TSPAN4 (Tetraspanin-4), Homo sapiens [O14817]

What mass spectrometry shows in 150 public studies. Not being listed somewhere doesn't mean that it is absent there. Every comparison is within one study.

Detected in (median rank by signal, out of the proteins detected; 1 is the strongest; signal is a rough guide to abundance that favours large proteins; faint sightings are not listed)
- BLM cells | rank 690 of 7700 (1 study)
- SK-MEL-147 cells | rank 1800 of 8000 (1 study)
- NCI-H2030 cells | rank 1900 of 7900 (1 study)
- foreskin fibroblasts | rank 1900 of 7200 (1 study)
- A431 cells | rank 2100 of 7900 (1 study)
- osteoblasts | rank 2100 of 7100 (1 study)
- adipose-derived stem cells | rank 1400 of 3100 (1 study)
- NCI-H1975 cells | rank 2300 of 7900 (1 study)
- temporal artery | rank 1700 of 4200 (1 study)
- BT12 cells | rank 1300 of 2400 (1 study)
- 3D bone model | rank 1600 of 3300 (1 study)
- cultured adipocytes | rank 2200 of 6000 (1 study)
- IMR-90 cells | rank 2600 of 7500 (1 study)
- hTERT-BJ-5ta fibroblasts | rank 1500 of 2300 (1 study)
- platelets | rank 1900 of 3800 (2 studies, 1200 to 2600)
- SK-MEL-2 cells | rank 2700 of 6600 (1 study)
- Tig120 fibroblasts | rank 2000 of 3500 (1 study)
- thoracic aorta | rank 3000 of 6800 (1 study)
- hepatic stellate cells | rank 2900 of 6400 (1 study)
- A549 cells | rank 3000 of 6900 (8 studies, middle half 2500 to 4600)
- valve interstitial cells | rank 3200 of 7600 (1 study)
- HMC3 cells | rank 3400 of 8200 (1 study)
- A549-ACE2 cells | rank 2900 of 5700 (1 study)
- occipital artery | rank 2500 of 4200 (1 study)
- liver | rank 3100 of 6300 (2 studies, 2300 to 4000)
- HepG2 cells | rank 3400 of 6700 (3 studies, 3300 to 5700)
- Huh7 cells (Homo sapiens with Severe acute respiratory syndrome coronavirus 2) | rank 3600 of 7600 (1 study)
- HPNE cells | rank 2900 of 4900 (1 study)
- iPSC-derived astrocytes | rank 3500 of 6900 (2 studies, 2100 to 4900)
- giant cell tumor of bone cells | rank 3700 of 7000 (1 study)
- EA.hy926 cells | rank 3900 of 7900 (2 studies, 3200 to 4500)
- HT-1080 cells | rank 3500 of 6400 (2 studies, 2200 to 4800)
- proximal tubular epithelial cells | rank 3500 of 6400 (1 study)
- A549-ACE2 cells (Homo sapiens with Severe acute respiratory syndrome coronavirus 2) | rank 3400 of 5700 (1 study)
- T-REx-293 cells | rank 4300 of 8900 (1 study)
- fibroblasts | rank 4000 of 7600 (1 study)
- N/TERT-1 keratinocytes | rank 3800 of 6900 (1 study)
- pericytes (Homo sapiens with Human immunodeficiency virus 1 with Severe acute respiratory syndrome coronavirus 2) | rank 3800 of 6500 (1 study)
- PANC-1 cells | rank 4200 of 7800 (3 studies, 1900 to 4500)
- ARPE-19 cells | rank 4300 of 8300 (1 study)
- MIA PaCa-2 cells | rank 3400 of 5100 (1 study)
- bone marrow mesenchymal stem cells | rank 4000 of 7100 (1 study)
- MDA-MB-231 cells | rank 3700 of 5900 (6 studies, 1600 to 5500)
- dermal fibroblasts | rank 3800 of 6100 (2 studies, 3600 to 4000)
- GAMG cells | rank 4100 of 6600 (1 study)
- iPSC-derived macrophages | rank 4900 of 9100 (1 study)
- pericytes (Homo sapiens with Severe acute respiratory syndrome coronavirus 2) | rank 4100 of 6500 (1 study)
- interventricular septum | rank 3800 of 5400 (1 study)
- pericytes | rank 4100 of 6500 (1 study)
- DKFZ-BT66 cells | rank 3900 of 5700 (1 study)
- melanoma | rank 4400 of 7400 (2 studies, 4300 to 4600)
- WM239A cells | rank 4400 of 7200 (1 study)
- MCF10A cells | rank 4800 of 8300 (2 studies, 3200 to 6400)
- 1BR3-hTERT cells | rank 4600 of 7400 (1 study)
- SW480 cells | rank 4900 of 8500 (1 study)
- DLD-1 cells | rank 5100 of 9300 (2 studies, 5100 to 5200)
- SKM-1 cells | rank 4100 of 6000 (1 study)
- microglia | rank 4500 of 7200 (1 study)
- glioblastoma cells | rank 4400 of 6700 (2 studies, 1700 to 7100)
- Huh7 cells | rank 5100 of 8700 (2 studies, 3500 to 6600)
- embryonic stem cells | rank 5200 of 9000 (1 study)
- induced pluripotent stem cells | rank 4800 of 7800 (1 study)
- liver sinusoidal endothelial cells | rank 4600 of 6800 (1 study)
- pancreatic tumor | rank 4800 of 7600 (1 study)
- LPS141 cells | rank 4500 of 6600 (1 study)
- articular chondrocytes | rank 4700 of 7200 (1 study)
- SaOS-2 cells | rank 4700 of 7000 (1 study)
- cardiac endothelial cells | rank 5200 of 8400 (1 study)
- blood outgrowth endothelial cells | rank 5300 of 8300 (1 study)
- osteosarcoma cells | rank 4900 of 7100 (1 study)
- 293T cells | rank 5100 of 7600 (1 study)
- liver endothelial cells | rank 5400 of 8400 (1 study)
- embryoid bodies | rank 5600 of 9000 (1 study)
- SH-SY5Y cells | rank 5400 of 8400 (1 study)
- Caco-2 cells | rank 5100 of 7400 (1 study)
- kidney endothelial cells | rank 5500 of 8500 (1 study)
- 293T cells (Homo sapiens with Severe acute respiratory syndrome coronavirus 2) | rank 5200 of 7600 (1 study)
- endothelial colony forming cells | rank 5400 of 8300 (1 study)
- HCT116 cells | rank 5800 of 8300 (1 study)
- brain endothelial cells | rank 5900 of 8500 (1 study)

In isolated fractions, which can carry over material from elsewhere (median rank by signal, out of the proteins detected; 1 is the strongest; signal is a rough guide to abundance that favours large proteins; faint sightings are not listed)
- ARPE-19 cells, extracellular vesicles | rank 17 of 1700 (1 study)
- OMM2.5 cells, extracellular vesicles | rank 86 of 1600 (1 study)
- PC-3 cells, extracellular vesicles | rank 61 of 670 (1 study)
- SK-MEL-147 cells, extracellular vesicles | rank 56 of 500 (1 study)
- HIPEC cells, extracellular vesicles | rank 120 of 2200 (1 study)
- HIPEC cells, extracellular vesicles (Homo sapiens with Human betaherpesvirus 5) | rank 130 of 2300 (1 study)
- endothelial cells, extracellular vesicles | rank 92 of 1100 (1 study)
- H1299 cells, extracellular vesicles | rank 71 of 640 (1 study)
- MIHA cells, extracellular vesicles | rank 130 of 1800 (1 study)
- PANC-1 cells, extracellular vesicles | rank 160 of 2500 (1 study)
- MCF10A cells, extracellular vesicles | rank 90 of 740 (2 studies, 60 to 120)
- MIA PaCa-2 cells, cell surface | rank 140 of 1300 (1 study)
- PANC-1 cells, cell surface | rank 150 of 1400 (1 study)
- brain microvascular endothelial cells, extracellular vesicles | rank 170 of 1500 (1 study)
- MRC-5 cells, extracellular vesicles | rank 130 of 860 (2 studies, 44 to 220)
- ASC52telo cells, extracellular vesicles | rank 300 of 3700 (1 study)
- HCT116 cells, extracellular vesicles | rank 130 of 630 (1 study)
- MDA-MB-231 cells, extracellular vesicles | rank 190 of 1200 (7 studies, 58 to 460)
- pancreatic stellate cells, cell surface | rank 240 of 1800 (1 study)
- ARPE-19 cells, early endosomes | rank 290 of 2600 (1 study)
- brain microvascular endothelial cells, extracellular vesicles (Homo sapiens with Escherichia coli) | rank 280 of 1200 (1 study)
- breast fibroblasts, extracellular vesicles | rank 270 of 1100 (1 study)
- ascites, extracellular vesicles | rank 480 of 2900 (1 study)
- ARPE-19 cells, late endosomes | rank 430 of 2400 (1 study)
- Jurkat cells, extracellular vesicles | rank 650 of 3600 (1 study)
- SW480 cells, culture medium | rank 800 of 5100 (1 study)
- glomerulus, cellular fraction | rank 580 of 2300 (1 study)
- HEK293T cells, extracellular vesicles | rank 560 of 2100 (2 studies, 530 to 590)
- MIA PaCa-2 cells, culture medium | rank 620 of 2600 (1 study)
- Kelly cells, plasma membrane | rank 840 of 3400 (1 study)
- IMR-90 cells, soluble fraction | rank 1200 of 7100 (1 study)
- vascular smooth muscle cells, extracellular vesicles | rank 910 of 3900 (1 study)
- U2OS cells, mitochondria-enriched membranes | rank 1000 of 3900 (1 study)
- LAPC-4 cells, extracellular vesicles | rank 1200 of 5600 (1 study)
- SK-N-BE(2)-C cells, plasma membrane | rank 1400 of 4900 (1 study)
- A549 cells, late endosomes (Homo sapiens with Influenza A virus) | rank 1800 of 7200 (1 study)
- A549 cells, early endosomes (Homo sapiens with Influenza A virus) | rank 2100 of 7400 (1 study)

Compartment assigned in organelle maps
- Golgi apparatus, including endosome and lysosome (UniProt gives cell membrane) | MCF7 cells, NCI-H322 cells, U251 cells
- cytoplasm (UniProt gives cell membrane) | MRC-5 cells

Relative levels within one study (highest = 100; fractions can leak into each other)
- central nervous system cancer cell lines 100, pleura cancer cell lines 87, kidney cancer cell lines 83, biliary tract cancer cell lines 68, down to large intestine cancer cell lines 19
- BT-549 cells 100, HCC1569 cells 36, SK-BR-3 cells 31, HCC1954 cells 25, down to MCF7 cells 12
- CAL-51 cells 100, MDA-MB-157 cells 58, HCC1143 cells 54, HCC1419 cells 41, down to MCF7 cells 29
- foreskin fibroblasts 100, induced pluripotent stem cells 18, embryoid bodies 12
- foreskin fibroblasts 100, embryonic stem cells 50, embryoid bodies 42
- SH-4 cells 100, SK-MEL-3 cells 96, SK-MEL-1 cells 55, G-361 cells 39, down to A375 cells 9
- ALL-PO cells 100, 697 cells 93, CCRF-SB cells 82, CCRF-CEM cells 70, down to MHH-CALL-3 cells 16
- BLM cells 100, SK-MEL-2 cells 56, SK-MEL-147 cells 28, NCI-H2030 cells 26, down to LPS141 cells 14
- GIN31 cells 100
- GIN31 cells membranes 100, GIN8 cells membranes 32, GIN28 cells membranes 31, astrocytes membranes 26
- fractions of MDA-MB-231 cells: small extracellular vesicles 100, large extracellular vesicles 29, blebbisomes 15, motile vesicles 14

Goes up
- term vs second trimester gestation — extracellular vesicles isolated from human amniotic fluid — 2.9x (n=6)
- EBV infection (2 days) vs uninfected — primary B cells isolated from human peripheral blood and cultured — 2.3x (n=3)
- EBV infection (4 days) vs uninfected — primary B cells isolated from human peripheral blood and cultured — 4.5x (n=3)
- EBV infection (7 days) vs uninfected — primary B cells isolated from human peripheral blood and cultured — 4.6x (n=3)
- EBV infection (14 days) vs uninfected — primary B cells isolated from human peripheral blood and cultured — 7.3x (n=3)
- EBV infection (28 days) vs uninfected — primary B cells isolated from human peripheral blood and cultured — 5.9x (n=3)
- 1% O2 vs 20% O2 for 7 days — primary human coronary artery endothelial cells cultured for 7 days — quantified only in 1% O2 (n=5)
- Torin plus ATR inhibitor vs Torin alone — cultured human cells (FamC set) — 1.4x (n=4)
- Torin vs DMSO — cultured human cells (FamB set) — 1.3x (n=4)
- Torin plus ATR inhibitor vs Torin alone — cultured human cells (FamB set) — 1.4x (n=4)
- STM METTL3 inhibitor vs DMSO — cultured human cells — 1.3x (n=4)
- MG132 (from 2 h after infection) vs no MG132, in vaccinia virus infection at 12 h — human HFFF-TERT fibroblasts — 2x (n=3)
- miR-940 overexpression vs control pre-miR transfection — human HT-1080 fibrosarcoma cells — 1.6x (n=4)
- 10 mM FAC vs untreated — human Huh7 hepatoma cells — 2.1x (n=4)
- 10 mM FAC with copper vs untreated — human Huh7 hepatoma cells — 1.8x (n=4)
- MYLIP knockdown vs non-targeting control — lysosomes isolated by Lyso-IP from human K562 CRISPRi cells (total lysosomal extract) — 1.4x (n=3)
- ATP6V1E1 knockdown vs non-targeting control — lysosomes isolated by Lyso-IP from human K562 CRISPRi cells (total lysosomal extract) — 3x (n=3)
- palbociclib (7 days) vs DMSO, in serum-containing medium — human MDA-MB-231 breast cancer cells — 1.6x (n=2)
- palbociclib (7 days) vs DMSO, serum-free medium for the last 24 h — human MDA-MB-231 breast cancer cells — 1.4x (n=3)
- KANSL2 overexpression vs empty-vector control — human NCI-H929 multiple myeloma cells — 1.3x (n=4)
- EZH2 inhibitor vs DMSO — human OCI-Ly8 diffuse large B cell lymphoma cells — 2.1x (n=4)
- DOT1L inhibitor plus EZH2 inhibitor vs DMSO — human OCI-Ly8 diffuse large B cell lymphoma cells — 1.5x (n=4)
- 5 uM brequinar (24 h) vs DMSO — human PaTu-8988T pancreatic cancer cells — 1.5x (n=3)
- 10 µM TBBPA vs DMSO (8 days) — in vitro differentiated human SGBS adipocytes — 2.1x (n=4)
- chloroquine vs untreated — small extracellular vesicles from human triple-negative breast cancer cells — 1.5x (n=3)
- 2% DMSO vs N2B27 medium without DMSO — human naive pluripotent stem cells differentiated in 2D culture toward trophectoderm — 1.7x

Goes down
- gefitinib (48 h) vs untreated, both with control siRNA — human A431 epidermoid carcinoma cells — 1.3x (n=3)
- influenza A virus infection (18 h) vs mock — human A549 cells — 2x (n=3)
- LPS (24 h) vs untreated — differentiated polarized monolayers of human ARPE-19 cells — 2.2x (n=3)
- Torin plus CK2 inhibitor vs Torin alone — cultured human cells (FamC set) — 1.4x (n=4)
- embryoid bodies vs iPSCs — embryoid bodies differentiated from human hi12 iPSCs vs human hi12 induced pluripotent stem cells — 1.6x (n=3)
- day 7 of neuronal induction vs undifferentiated iPSCs — human iPSC-derived cells carrying doxycycline-inducible NGN2, cultured feeder-free — 3.1x (n=3)
- day 14 of neuronal induction vs undifferentiated iPSCs — human iPSC-derived cells carrying doxycycline-inducible NGN2, cultured feeder-free — 1.9x (n=3)
- iPSC 201B7 vs parental dermal fibroblasts — human induced pluripotent stem cells 201B7 vs human dermal fibroblasts HDF1388 in culture — quantified only in Fibroblasts (n=3)
- TNFα and IL-1β stimulation (14 days) vs unstimulated — small extracellular vesicles from the supernatant of human iPSC-derived astrocytes — 4.1x (n=5)
- differentiation day 1 (24 h) vs proliferating myoblasts (day -1) — immortalized human KM155C25 skeletal muscle satellite cells — 1.7x (n=3)
- differentiation day 2 (48 h) vs proliferating myoblasts (day -1) — immortalized human KM155C25 skeletal muscle satellite cells — 1.4x (n=3)
- squamous cell carcinoma vs adenocarcinoma — early-stage non-small cell lung cancer tumours — 1.3x (n=32)
- large cell neuroendocrine carcinoma vs adenocarcinoma — early-stage non-small cell lung cancer tumours — 1.4x (n=10)
- transformed M1B26 cells vs MCF10A cells — FACS-sorted green-labelled human M1B26 cells (transformed MCF10A derivative) vs FACS-sorted red-labelled human MCF10A breast epithelial cells — 1.7x (n=5)
- long-term estrogen-deprived (LTED) vs parental, both serum-starved and unstimulated — human MCF7 breast cancer cells — 11x (n=3)
- tamoxifen-resistant (TAMR) vs parental, both serum-starved and unstimulated — human MCF7 breast cancer cells — quantified only in parental 0 min (n=3)
- long-term estrogen deprivation vs parental regular medium — human MCF7 breast cancer cells — 2x (n=3)
- CD44 siRNA knockdown vs control — human MDA-MB-231 breast cancer cells — 1.5x (n=3)
- 100 nM crenolanib vs DMSO control — extracellular vesicles secreted by human MOLM-14 acute myeloid leukemia cells — 2.8x (n=3)
- 10 nM crenolanib plus 50 nM HPI-1 vs DMSO control — extracellular vesicles secreted by human MOLM-14 acute myeloid leukemia cells — 2.5x (n=3)
- IFN-γ (48 h) vs no IFN-γ, both with negative control siRNA — human NCI-H1944 lung adenocarcinoma cells — 1.5x (n=3)
- palbociclib 6 days vs 2 days — human RPE1 cells arrested in G1 with palbociclib — 1.4x (n=3)
- enlarged cells vs contact-inhibited cells, both in palbociclib for 6 days — human RPE1 cells arrested in G1 with palbociclib — 1.3x (n=3)
- 10 µM TCBPS vs DMSO (4 days) — in vitro differentiated human SGBS adipocytes — 1.6x (n=4)
- TBXT-inhibiting DARPin D4 vs control DARPin E3_5, both with IGFBP3 knockout — human UM-Chor1 chordoma cells expressing Cas9 — 1.6x (n=3)

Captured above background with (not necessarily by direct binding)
- extracellular vesicles vs conditioned medium — extracellular vesicles from primary human adipose-derived stem/stromal cells cultured in serum-free medium vs conditioned medium of primary human adipose-derived stem/stromal cells cultured in serum-free medium — quantified only in ASC vesicles (n=3)
- anti-PD-L1 proximity biotinylation pull-down vs IgG1 isotype control — streptavidin pull-downs of surface proximity-biotinylated proteins from human BLM melanoma cells — 3.3x (n=3)
- extracellular vesicles vs conditioned medium — extracellular vesicles from primary human dermal fibroblasts cultured in serum-free medium vs conditioned medium of primary human dermal fibroblasts cultured in serum-free medium — quantified only in DF vesicles (n=3)
- x-alk-TA probe with UV vs without UV — neutravidin pull-downs of clicked probe-labeled proteins from human epithelial cancer cells — quantified only in x-alk-TA UV (n=4)

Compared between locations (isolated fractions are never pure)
- P2 subpopulation vs unfractionated bulk sEVs — Homo sapiens cardiac progenitor cells extracellular vesicles — 9x higher (n=4)
- P3 subpopulation vs unfractionated bulk sEVs — Homo sapiens cardiac progenitor cells extracellular vesicles — 3.3x higher (n=4)
- P3 vs P2 subpopulation — small extracellular vesicles from human cardiac progenitor cell cultures, SEC-separated — 2.9x lower (n=4)
- isolated cerebral vessels vs bulk cortical tissue — cortical brain tissue of healthy adult humans — 15x higher (n=4)
- fibroblasts vs iPSCs — Homo sapiens — 5.5x higher (n=3)
- foreskin fibroblasts vs H9 embryonic stem cells — Homo sapiens — 2x higher (n=3)
- hepatic stellate cells vs hepatocytes — Homo sapiens — 6x higher (n=3)
- MoVes vs small EVs — extracellular vesicles from human MDA-MB-231 breast cancer cells — 6.8x lower (n=3)
- extracellular vesicle fraction vs soluble factor fraction — serum-free conditioned medium of human MRC5 lung fibroblasts — 38x higher (n=5)